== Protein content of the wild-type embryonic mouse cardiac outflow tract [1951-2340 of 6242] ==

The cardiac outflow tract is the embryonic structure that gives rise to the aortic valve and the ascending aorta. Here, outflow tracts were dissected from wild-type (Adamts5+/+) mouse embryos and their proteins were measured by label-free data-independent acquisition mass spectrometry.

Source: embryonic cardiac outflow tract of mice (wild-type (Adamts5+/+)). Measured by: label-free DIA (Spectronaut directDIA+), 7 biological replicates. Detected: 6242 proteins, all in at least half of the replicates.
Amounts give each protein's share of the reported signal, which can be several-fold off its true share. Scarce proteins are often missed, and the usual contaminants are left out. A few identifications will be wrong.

symbol,protein_id,description,share (ppm)
Slirp,Q9D8T7,"SRA stem-loop-interacting RNA-binding protein, mitochondrial",64
Q6PIU9,Q6PIU9,Uncharacterized protein FLJ45252 homolog,64
S100a13,P97352,Protein S100-A13,64
Mrpl43,Q99N89,Large ribosomal subunit protein mL43,64
Csk,P41241,Tyrosine-protein kinase CSK,64
Afdn,Q9QZQ1,Afadin,64
Eed,Q921E6,Polycomb protein EED,64
Dpm1,O70152,Dolichol-phosphate mannosyltransferase subunit 1,64
Tgfb1i1,Q62219,Transforming growth factor beta-1-induced transcript 1 protein,64
Fam98a,Q3TJZ6,Protein FAM98A,64
Irf2bpl,Q8K3X4,Probable E3 ubiquitin-protein ligase IRF2BPL,64
Itga6,Q61739,Integrin alpha-6,64
Igbp1,Q61249,Immunoglobulin-binding protein 1,64
Nt5c3b,Q3UFY7,7-methylguanosine phosphate-specific 5'-nucleotidase,64
Csnk1a1,Q8BK63,Casein kinase I isoform alpha,64
Ncoa5,Q91W39,Nuclear receptor coactivator 5,64
Lig1,P37913,DNA ligase 1,64
Usp19,Q3UJD6,Ubiquitin carboxyl-terminal hydrolase 19,64
Rras2,P62071,Ras-related protein R-Ras2,64
Sec23b,Q9D662,Protein transport protein Sec23B,63
Dnajb1,Q9QYJ3,DnaJ homolog subfamily B member 1,63
Cox4i2,Q91W29,"Cytochrome c oxidase subunit 4 isoform 2, mitochondrial",63
Pecam1,Q08481,Platelet endothelial cell adhesion molecule,63
Clasp1,Q80TV8,CLIP-associating protein 1,63
Dnm2,P39054,Dynamin-2,63
Fip1l1,Q9D824,Pre-mRNA 3'-end-processing factor FIP1,63
Dock4,P59764,Dedicator of cytokinesis protein 4,63
Vwa8,Q8CC88,von Willebrand factor A domain-containing protein 8,63
Tsc22d1,P62500,TSC22 domain family protein 1,63
Yme1l1,O88967,ATP-dependent zinc metalloprotease YME1L1,63
Usp24,B1AY13,Ubiquitin carboxyl-terminal hydrolase 24,63
Polr2a,P08775,DNA-directed RNA polymerase II subunit RPB1,63
Akr1e2,Q9DCT1,"1,5-anhydro-D-fructose reductase",63
Pgam5,Q8BX10,"Serine/threonine-protein phosphatase PGAM5, mitochondrial",63
Hspb6,Q5EBG6,Heat shock protein beta-6,63
Pef1,Q8BFY6,Peflin,63
Tbl2,Q9R099,Transducin beta-like protein 2,63
Senp3,Q9EP97,Sentrin-specific protease 3,62
Mrpl21,Q9D1N9,Large ribosomal subunit protein bL21m,62
Nhlrc2,Q8BZW8,NHL repeat-containing protein 2,62
P03987,P03987,Ig gamma-3 chain C region,62
Trim35,Q8C006,E3 ubiquitin-protein ligase TRIM35,62
Tmed2,Q9R0Q3,Transmembrane emp24 domain-containing protein 2,62
Gaa,P70699,Lysosomal alpha-glucosidase,62
Msh2,P43247,DNA mismatch repair protein Msh2,62
Acsl3,Q9CZW4,Fatty acid CoA ligase Acsl3,62
Ublcp1,Q8BGR9,Ubiquitin-like domain-containing CTD phosphatase 1,62
Lzic,Q8K3C3,Protein LZIC,62
Stk38l,Q7TSE6,Serine/threonine-protein kinase 38-like,62
Mix23,Q8R3Q6,Protein MIX23,62
Mien1,Q9CQ86,Migration and invasion enhancer 1,62
Hmgcs1,Q8JZK9,"Hydroxymethylglutaryl-CoA synthase, cytoplasmic",62
Cd2bp2,Q9CWK3,CD2 antigen cytoplasmic tail-binding protein 2,62
Pdcd6,P12815,Programmed cell death protein 6,61
Atp2b4,Q6Q477,Plasma membrane calcium-transporting ATPase 4,61
Snx4,Q91YJ2,Sorting nexin-4,61
Dsg2,O55111,Desmoglein-2,61
Hsd17b8,P50171,(3R)-3-hydroxyacyl-CoA dehydrogenase,61
Strn4,P58404,Striatin-4,61
Aldh3a2,P47740,Aldehyde dehydrogenase family 3 member A2,61
Anapc1,P53995,Anaphase-promoting complex subunit 1,61
Ube2z,Q3UE37,Ubiquitin-conjugating enzyme E2 Z,61
Rab21,P35282,Ras-related protein Rab-21,61
Aars2,Q14CH7,"Alanine--tRNA ligase, mitochondrial",61
Ogfr,Q99PG2,Opioid growth factor receptor,61
Ube4a,E9Q735,Ubiquitin conjugation factor E4 A,61
Pacsin2,Q9WVE8,Protein kinase C and casein kinase substrate in neurons protein 2,61
Gpc4,P51655,Glypican-4,61
Sfrp1,Q8C4U3,Secreted frizzled-related protein 1,61
Dusp3,Q9D7X3,Dual specificity protein phosphatase 3,61
Gpaa1,Q9WTK3,GPI-anchor transamidase component GPAA1,61
Ppig,A2AR02,Peptidyl-prolyl cis-trans isomerase G,61
Dock7,Q8R1A4,Dedicator of cytokinesis protein 7,61
Gm2a,Q60648,Ganglioside GM2 activator,61
Scp2,P32020,Sterol carrier protein 2,60
Psmg1,Q9JK23,Proteasome assembly chaperone 1,60
Sparc,P07214,SPARC,60
Nrm,Q8VC65,Nurim,60
Hspa14,Q99M31,Heat shock 70 kDa protein 14,60
Znrd2,P56873,Protein ZNRD2,60
Txlna,Q6PAM1,Alpha-taxilin,60
Cnot10,Q8BH15,CCR4-NOT transcription complex subunit 10,60
Pcid2,Q8BFV2,PCI domain-containing protein 2,60
Vamp8,O70404,Vesicle-associated membrane protein 8,60
Psmg2,Q9EST4,Proteasome assembly chaperone 2,60
Eng,Q63961,Endoglin,60
Cbfb,Q08024,Core-binding factor subunit beta,60
Snx27,Q3UHD6,Sorting nexin-27,60
Pacs1,Q8K212,Phosphofurin acidic cluster sorting protein 1,60
Cdk2,P97377,Cyclin-dependent kinase 2,60
Pcnt,P48725,Pericentrin,60
Glrx5,Q80Y14,"Glutaredoxin-related protein 5, mitochondrial",60
Flii,Q9JJ28,Protein flightless-1 homolog,60
Arid1a,A2BH40,AT-rich interactive domain-containing protein 1A,60
Mrpl39,Q9JKF7,Large ribosomal subunit protein mL39,60
Sec63,Q8VHE0,Translocation protein SEC63 homolog,60
Znf428,Q8C1M2,Zinc finger protein 428,59
Tra2a,Q6PFR5,Transformer-2 protein homolog alpha,59
Srp14,P16254,Signal recognition particle 14 kDa protein,59
RtcA,Q9D7H3,RNA 3'-terminal phosphate cyclase,59
Polr2e,Q80UW8,"DNA-directed RNA polymerases I, II, and III subunit RPABC1",59
Dap3,Q9ER88,Small ribosomal subunit protein mS29,59
Polr2h,Q923G2,"DNA-directed RNA polymerases I, II, and III subunit RPABC3",59
Sars2,Q9JJL8,"Serine--tRNA ligase, mitochondrial",59
Preb,Q9WUQ2,Guanine nucleotide-exchange factor SEC12,59
Ap3m1,Q9JKC8,AP-3 complex subunit mu-1,59
Ube2c,Q9D1C1,Ubiquitin-conjugating enzyme E2 C,59
Ntmt1,Q8R2U4,N-terminal Xaa-Pro-Lys N-methyltransferase 1,59
Hdgfl3,Q9JMG7,Hepatoma-derived growth factor-related protein 3,59
Tom1,O88746,Target of Myb1 membrane trafficking protein,59
Pold1,P52431,DNA polymerase delta catalytic subunit,59
Dennd5a,Q6PAL8,DENN domain-containing protein 5A,59
Anxa1,P10107,Annexin A1,59
Smim20,D3Z7Q2,Small integral membrane protein 20,58
Pkn2,Q8BWW9,Serine/threonine-protein kinase N2,58
Mov10,P23249,Putative helicase MOV-10,58
Bcat2,O35855,"Branched-chain-amino-acid aminotransferase, mitochondrial",58
Hgs,Q99LI8,Hepatocyte growth factor-regulated tyrosine kinase substrate,58
Pcyox1,Q9CQF9,Prenylcysteine oxidase 1,58
Usp4,P35123,Ubiquitin carboxyl-terminal hydrolase 4,58
Cdkn1c,P49919,Cyclin-dependent kinase inhibitor 1C,58
Selenon,D3Z2R5,Selenoprotein N,58
Nipsnap3b,Q9CQE1,Protein NipSnap homolog 3B,58
Hmgn5,Q9JL35,High mobility group nucleosome-binding domain-containing protein 5,58
Snx6,Q6P8X1,Sorting nexin-6,58
Dnajc10,Q9DC23,DnaJ homolog subfamily C member 10,58
Mrps7,Q80X85,Small ribosomal subunit protein uS7m,58
Epm2aip1,Q8VEH5,EPM2A-interacting protein 1,58
Eea1,Q8BL66,Early endosome antigen 1,58
Mccc1,Q99MR8,"Methylcrotonoyl-CoA carboxylase subunit alpha, mitochondrial",58
Hectd1,Q69ZR2,E3 ubiquitin-protein ligase HECTD1,58
Hspa12b,Q9CZJ2,Heat shock 70 kDa protein 12B,58
Atp1a2,Q6PIE5,Sodium/potassium-transporting ATPase subunit alpha-2,58
Erg28,Q9ERY9,Ergosterol biosynthetic protein 28 homolog,58
Bacc1,Q9DCT6,BPTF-associated chromatin complex component 1,58
Acadsb,Q9DBL1,"Short/branched chain specific acyl-CoA dehydrogenase, mitochondrial",58
Hint2,Q9D0S9,Adenosine 5'-monophosphoramidase HINT2,58
Sap30,O88574,Histone deacetylase complex subunit SAP30,57
Cgnl1,Q6AW69,Cingulin-like protein 1,57
Srsf10,Q9R0U0,Serine/arginine-rich splicing factor 10,57
Aimp2,Q8R010,Aminoacyl tRNA synthase complex-interacting multifunctional protein 2,57
Rfc5,Q9D0F6,Replication factor C subunit 5,57
Mtr,A6H5Y3,Methionine synthase,57
Dab2,P98078,Disabled homolog 2,57
Gsr,P47791,"Glutathione reductase, mitochondrial",57
Tollip,Q9QZ06,Toll-interacting protein,57
Tpd52,Q62393,Tumor protein D52,57
Endog,O08600,"Endonuclease G, mitochondrial",57
Tsen34,Q8BMZ5,tRNA-splicing endonuclease subunit Sen34,57
Fgb,Q8K0E8,Fibrinogen beta chain,57
Papss1,Q60967,Bifunctional 3'-phosphoadenosine 5'-phosphosulfate synthase 1,57
Ncapd2,Q8K2Z4,Condensin complex subunit 1,57
Osgep,Q8BWU5,tRNA N6-adenosine threonylcarbamoyltransferase,57
Igsf3,Q6ZQA6,Immunoglobulin superfamily member 3,57
Zranb2,Q9R020,Zinc finger Ran-binding domain-containing protein 2,57
Ndufs8,Q8K3J1,"NADH dehydrogenase [ubiquinone] iron-sulfur protein 8, mitochondrial",57
Mfn2,Q80U63,Mitofusin-2,57
Atp6v1e1,P50518,V-type proton ATPase subunit E 1,57
Lman2l,P59481,VIP36-like protein,57
Dock1,Q8BUR4,Dedicator of cytokinesis protein 1,57
Cox20,Q9D7J4,"Cytochrome c oxidase assembly protein COX20, mitochondrial",57
Tbcc,Q8VCN9,Tubulin-specific chaperone C,57
Plcg1,Q62077,"1-phosphatidylinositol 4,5-bisphosphate phosphodiesterase gamma-1",57
Lancl1,O89112,Glutathione S-transferase LANCL1,57
Srrm1,Q52KI8,Serine/arginine repetitive matrix protein 1,57
Babam1,Q3UI43,BRISC and BRCA1-A complex member 1,57
Tmem43,Q9DBS1,Transmembrane protein 43,57
Ctnna3,Q65CL1,Catenin alpha-3,56
Letm1,Q9Z2I0,Mitochondrial proton/calcium exchanger protein,56
Cdc73,Q8JZM7,Parafibromin,56
Lsm2,O35900,U6 snRNA-associated Sm-like protein LSm2,56
Rfc4,Q99J62,Replication factor C subunit 4,56
Trim47,Q8C0E3,E3 ubiquitin-protein ligase TRIM47,56
Ube2o,Q6ZPJ3,(E3-independent) E2 ubiquitin-conjugating enzyme UBE2O,56
P01864,P01864,Ig gamma-2A chain C region secreted form,56
Mrpl50,Q8VDT9,Large ribosomal subunit protein mL50,56
Metap1,Q8BP48,Methionine aminopeptidase 1,56
Mfn1,Q811U4,Mitofusin-1,56
Yipf5,Q9EQQ2,Protein YIPF5,56
Strn3,Q9ERG2,Striatin-3,56
Ptgfrn,Q9WV91,Prostaglandin F2 receptor negative regulator,56
Ppp5c,Q60676,Serine/threonine-protein phosphatase 5,56
Zfpl1,Q9DB43,Zinc finger protein-like 1,56
Vta1,Q9CR26,Vacuolar protein sorting-associated protein VTA1 homolog,56
Poldip2,Q91VA6,Polymerase delta-interacting protein 2,56
Pmm2,Q9Z2M7,Phosphomannomutase 2,56
Acsf2,Q8VCW8,"Medium-chain acyl-CoA ligase ACSF2, mitochondrial",56
Tjp2,Q9Z0U1,Tight junction protein 2,56
Pcolce,Q61398,Procollagen C-endopeptidase enhancer 1,56
Prpf31,Q8CCF0,U4/U6 small nuclear ribonucleoprotein Prp31,56
Nek9,Q8K1R7,Serine/threonine-protein kinase Nek9,56
Sar1b,Q9CQC9,Small COPII coat GTPase SAR1B,56
Uqcc2,Q9CQY6,Ubiquinol-cytochrome c reductase complex assembly factor 2,56
Golim4,Q8BXA1,Golgi integral membrane protein 4,56
Cstf1,Q99LC2,Cleavage stimulation factor subunit 1,56
Ahcyl1,Q80SW1,S-adenosylhomocysteine hydrolase-like protein 1,56
Tnpo3,Q6P2B1,Transportin-3,56
Snx1,Q9WV80,Sorting nexin-1,56
Ttc1,Q91Z38,Tetratricopeptide repeat protein 1,56
F11r,O88792,Junctional adhesion molecule A,56
Txndc9,Q9CQ79,Thioredoxin domain-containing protein 9,56
Snap23,O09044,Synaptosomal-associated protein 23,56
Nisch,Q80TM9,Nischarin,56
Nup188,Q6ZQH8,Nucleoporin NUP188,56
Armc8,Q9DBR3,Armadillo repeat-containing protein 8,56
Pigs,Q6PD26,GPI-anchor transamidase component PIGS,56
Cd93,O89103,Complement component C1q receptor,56
Nup88,Q8CEC0,Nuclear pore complex protein Nup88,56
Tmx3,Q8BXZ1,Protein disulfide-isomerase TMX3,56
Trip12,G5E870,E3 ubiquitin-protein ligase TRIP12,56
Mia3,Q8BI84,Transport and Golgi organization protein 1 homolog,56
Pycr3,Q9DCC4,Pyrroline-5-carboxylate reductase 3,56
Scrn1,Q9CZC8,Secernin-1,55
Apoa2,P09813,Apolipoprotein A-II,55
Hapln1,Q9QUP5,Hyaluronan and proteoglycan link protein 1,55
Aip,O08915,AH receptor-interacting protein,55
Pgm2,Q7TSV4,Phosphopentomutase,55
Scamp3,O35609,Secretory carrier-associated membrane protein 3,55
Slk,O54988,STE20-like serine/threonine-protein kinase,55
Fmr1,P35922,Fragile X messenger ribonucleoprotein 1,55
Aldh1l2,Q8K009,Mitochondrial 10-formyltetrahydrofolate dehydrogenase,55
Ppp2r5e,Q61151,Serine/threonine-protein phosphatase 2A 56 kDa regulatory subunit epsilon isoform,55
Thoc1,Q8R3N6,THO complex subunit 1,55
Pals2,Q9JLB0,Protein PALS2,55
Ethe1,Q9DCM0,"Persulfide dioxygenase ETHE1, mitochondrial",55
Crlf3,Q9Z2L7,Cytokine receptor-like factor 3,55
Ccdc124,Q9D8X2,Coiled-coil domain-containing protein 124,55
Tfam,P40630,"Transcription factor A, mitochondrial",55
Hspb8,Q9JK92,Heat shock protein beta-8,55
Pdcd10,Q8VE70,Programmed cell death protein 10,55
Nup54,Q8BTS4,Nuclear pore complex protein Nup54,55
Mtmr9,Q9Z2D0,Myotubularin-related protein 9,55
Mrps5,Q99N87,Small ribosomal subunit protein uS5m,55
Rhot1,Q8BG51,Mitochondrial Rho GTPase 1,55
Smarce1,O54941,SWI/SNF-related matrix-associated actin-dependent regulator of chromatin subfamily E member 1,55
Selenoh,Q3UQA7,Selenoprotein H,55
Rbm17,Q8JZX4,Splicing factor 45,55
Rela,Q04207,Transcription factor p65,55
Rhog,P84096,Rho-related GTP-binding protein RhoG,55
Rad50,P70388,DNA repair protein RAD50,55
Ftl1,P29391,Ferritin light chain 1,55
H2ax,P27661,Histone H2AX,55
Synpo2,Q91YE8,Synaptopodin-2,55
Tfrc,Q62351,Transferrin receptor protein 1,55
Bag1,Q60739,BAG family molecular chaperone regulator 1,55
Lrp1,Q91ZX7,Prolow-density lipoprotein receptor-related protein 1,55
Dhrs1,Q99L04,Dehydrogenase/reductase SDR family member 1,54
Tsr1,Q5SWD9,Pre-rRNA-processing protein TSR1 homolog,54
Klhl41,A2AUC9,Kelch-like protein 41,54
Tnnt1,O88346,"Troponin T, slow skeletal muscle",54
Prpsap1,Q9D0M1,Phosphoribosyl pyrophosphate synthase-associated protein 1,54
Cd2ap,Q9JLQ0,CD2-associated protein,54
Appl1,Q8K3H0,DCC-interacting protein 13-alpha,54
Slc12a2,P55012,Solute carrier family 12 member 2,54
Mcu,Q3UMR5,"Calcium uniporter protein, mitochondrial",54
Ubap2,Q91VX2,Ubiquitin-associated protein 2,54
Mrpl45,Q9D0Q7,Large ribosomal subunit protein mL45,54
Rprd2,Q6NXI6,Regulation of nuclear pre-mRNA domain-containing protein 2,54
Slc12a4,Q9JIS8,Solute carrier family 12 member 4,54
Bnip3l,Q9Z2F7,BCL2/adenovirus E1B 19 kDa protein-interacting protein 3-like,54
Snap91,Q61548,Clathrin coat assembly protein AP180,54
Kif2a,P28740,Kinesin-like protein KIF2A,54
Fam3c,Q91VU0,Protein FAM3C,54
Prps2,Q9CS42,Ribose-phosphate pyrophosphokinase 2,54
Rbmxl1,Q91VM5,"RNA binding motif protein, X-linked-like-1",54
Rabgap1,A2AWA9,Rab GTPase-activating protein 1,54
Nop16,Q9CPT5,Nucleolar protein 16,54
Htatsf1,Q8BGC0,17S U2 SnRNP complex component HTATSF1,54
M6pr,P24668,Cation-dependent mannose-6-phosphate receptor,54
Dtd2,Q8BHA3,D-aminoacyl-tRNA deacylase 2,54
Ankrd17,Q99NH0,Ankyrin repeat domain-containing protein 17,53
Slc25a10,Q9QZD8,Mitochondrial dicarboxylate carrier,53
Cwc15,Q9JHS9,Spliceosome-associated protein CWC15 homolog,53
Ak4,Q9WUR9,"Adenylate kinase 4, mitochondrial",53
Plscr3,Q9JIZ9,Phospholipid scramblase 3,53
Oga,Q9EQQ9,Protein O-GlcNAcase,53
Tmem11,Q8BK08,"Transmembrane protein 11, mitochondrial",53
Fblim1,Q71FD7,Filamin-binding LIM protein 1,53
Creld2,Q9CYA0,Protein disulfide isomerase Creld2,53
Pcmt1,P23506,Protein-L-isoaspartate(D-aspartate) O-methyltransferase,53
Scrib,Q80U72,Protein scribble homolog,53
Cd81,P35762,CD81 antigen,53
Ppp4r2,Q0VGB7,Serine/threonine-protein phosphatase 4 regulatory subunit 2,53
Chchd6,Q91VN4,MICOS complex subunit Mic25,53
Ufl1,Q8CCJ3,E3 UFM1-protein ligase 1,53
Dmd,P11531,Dystrophin,53
Ylpm1,Q9R0I7,YLP motif-containing protein 1,53
Zbtb1,Q91VL9,Zinc finger and BTB domain-containing protein 1,53
Ppp1r18,Q8BQ30,Phostensin,53
Emc8,O70378,ER membrane protein complex subunit 8,53
Sord,Q64442,Sorbitol dehydrogenase,53
Poglut2,Q9JHP7,Protein O-glucosyltransferase 2,53
Apip,Q9WVQ5,Methylthioribulose-1-phosphate dehydratase,53
Usp13,Q5BKP2,Ubiquitin carboxyl-terminal hydrolase 13,53
Kpna3,O35344,Importin subunit alpha-4,52
Gapvd1,Q6PAR5,GTPase-activating protein and VPS9 domain-containing protein 1,52
Daam1,Q8BPM0,Disheveled-associated activator of morphogenesis 1,52
Ppp1r10,Q80W00,Serine/threonine-protein phosphatase 1 regulatory subunit 10,52
Cnpy3,Q9DAU1,Protein canopy homolog 3,52
Lgals9,O08573,Galectin-9,52
Pam,P97467,Peptidyl-glycine alpha-amidating monooxygenase,52
Ubxn7,Q6P5G6,UBX domain-containing protein 7,52
Myh11,O08638,Myosin-11,52
Ddx50,Q99MJ9,ATP-dependent RNA helicase DDX50,52
Pld3,O35405,5'-3' exonuclease PLD3,52
Krt8,P11679,"Keratin, type II cytoskeletal 8",52
Crat,P47934,Carnitine O-acetyltransferase,52
Abat,P61922,"4-aminobutyrate aminotransferase, mitochondrial",52
Ptges2,Q8BWM0,Prostaglandin E synthase 2,52
Nxf1,Q99JX7,Nuclear RNA export factor 1,52
Eif2b5,Q8CHW4,Translation initiation factor eIF2B subunit epsilon,52
Palm,Q9Z0P4,Paralemmin-1,52
Cul4a,Q3TCH7,Cullin-4A,52
Tbc1d15,Q9CXF4,TBC1 domain family member 15,52
Lmod1,Q8BVA4,Leiomodin-1,52
Tom1l2,Q5SRX1,TOM1-like protein 2,52
Babam2,Q8K3W0,BRISC and BRCA1-A complex member 2,52
Thoc3,Q8VE80,THO complex subunit 3,52
Nhp2,Q9CRB2,H/ACA ribonucleoprotein complex subunit 2,52
Pde12,Q3TIU4,"2',5'-phosphodiesterase 12",52
Gcdh,Q60759,"Glutaryl-CoA dehydrogenase, mitochondrial",52
Ppp1r14b,Q62084,Protein phosphatase 1 regulatory subunit 14B,52
Pds5a,Q6A026,Sister chromatid cohesion protein PDS5 homolog A,52
Kdm1a,Q6ZQ88,Lysine-specific histone demethylase 1A,52
Lnpep,Q8C129,Leucyl-cystinyl aminopeptidase,52
Bpgm,P15327,Bisphosphoglycerate mutase,52
Pds5b,Q4VA53,Sister chromatid cohesion protein PDS5 homolog B,52
Stk24,Q99KH8,Serine/threonine-protein kinase 24,52
Nxn,P97346,Nucleoredoxin,52
Gfus,P23591,GDP-L-fucose synthase,52
Clns1a,Q61189,Methylosome subunit pICln,52
Sf3b4,Q8QZY9,Splicing factor 3B subunit 4,52
Itgb5,O70309,Integrin beta-5,52
Acot2,Q9QYR9,"Acyl-coenzyme A thioesterase 2, mitochondrial",52
Cul7,Q8VE73,Cullin-7,51
Washc1,Q8VDD8,WASH complex subunit 1,51
Col4a1,P02463,Collagen alpha-1(IV) chain,51
Prp4k,Q61136,Serine/threonine-protein kinase PRP4 homolog,51
Man2b1,O09159,Lysosomal alpha-mannosidase,51
Gng2,P63213,Guanine nucleotide-binding protein G(I)/G(S)/G(O) subunit gamma-2,51
Ppp2r3d,Q9Z176,Serine/threonine-protein phosphatase 2A regulatory subunit B'' subunit delta,51
Setd3,Q91WC0,Actin-histidine N-methyltransferase,51
Trim41,Q5NCC3,E3 ubiquitin-protein ligase TRIM41,51
Gpc3,Q8CFZ4,Glypican-3,51
Mrps30,Q9D0G0,Large ribosomal subunit protein mL65,51
Ssu72,Q9CY97,RNA polymerase II subunit A C-terminal domain phosphatase SSU72,51
Ctc1,Q5SUQ9,CST complex subunit CTC1,51
Prkaa1,Q5EG47,5'-AMP-activated protein kinase catalytic subunit alpha-1,51
Ampd2,Q9DBT5,AMP deaminase 2,51
H1-0,P10922,Histone H1.0,51
Sec24a,Q3U2P1,Protein transport protein Sec24A,51
Arpin,Q9D0A3,Arpin,51
Ric8a,Q3TIR3,Chaperone Ric-8A,51
Stx7,O70439,Syntaxin-7,51
Pin4,Q9CWW6,Peptidyl-prolyl cis-trans isomerase NIMA-interacting 4,51
Casp6,O08738,Caspase-6,51
Ciao1,Q99KN2,Probable cytosolic iron-sulfur protein assembly protein CIAO1,51
Denr,Q9CQJ6,Density-regulated protein,51
Inppl1,Q6P549,"Phosphatidylinositol 3,4,5-trisphosphate 5-phosphatase 2",51
Hdac1,O09106,Histone deacetylase 1,51
Zc3h18,Q0P678,Zinc finger CCCH domain-containing protein 18,50
Ermp1,Q3UVK0,Endoplasmic reticulum metallopeptidase 1,50
Rap1gds1,E9Q912,Rap1 GTPase-GDP dissociation stimulator 1,50
Cmc2,Q8K199,COX assembly mitochondrial protein 2 homolog,50
S100a6,P14069,Protein S100-A6,50
Esyt2,Q3TZZ7,Extended synaptotagmin-2,50
Hspa13,Q8BM72,Heat shock 70 kDa protein 13,50
Ahdc1,Q6PAL7,Transcription factor Gibbin,50
Manba,Q8K2I4,Beta-mannosidase,50
Mrpl14,Q9D1I6,Large ribosomal subunit protein uL14m,50
Eif2b4,Q61749,Translation initiation factor eIF2B subunit delta,50
Larp4,Q8BWW4,La-related protein 4,50
Ago2,Q8CJG0,Protein argonaute-2,50
Nfu1,Q9QZ23,"NFU1 iron-sulfur cluster scaffold homolog, mitochondrial",50
Pald1,P70261,Paladin,50
Hexb,P20060,Beta-hexosaminidase subunit beta,50
Inpp5a,Q7TNC9,Inositol polyphosphate-5-phosphatase A,50
Gstm1,P10649,Glutathione S-transferase Mu 1,50
Ifi30,Q9ESY9,Gamma-interferon-inducible lysosomal thiol reductase,50
Acot11,Q8VHQ9,Acyl-coenzyme A thioesterase 11,50
Ppm1f,Q8CGA0,Protein phosphatase 1F,50
Ddx28,Q9CWT6,Probable ATP-dependent RNA helicase DDX28,50
Bpnt1,Q9Z0S1,"3'(2'),5'-bisphosphate nucleotidase 1",50
Rbp4,Q00724,Retinol-binding protein 4,50
Ufm1,P61961,Ubiquitin-fold modifier 1,50
Tmem65,Q4VAE3,Transmembrane protein 65,50
Glyr1,Q922P9,Cytokine-like nuclear factor N-PAC,50
Seh1l,Q8R2U0,Nucleoporin SEH1,50
Gns,Q8BFR4,N-acetylglucosamine-6-sulfatase,50
Tmem263,Q9DAM7,Transmembrane protein 263,50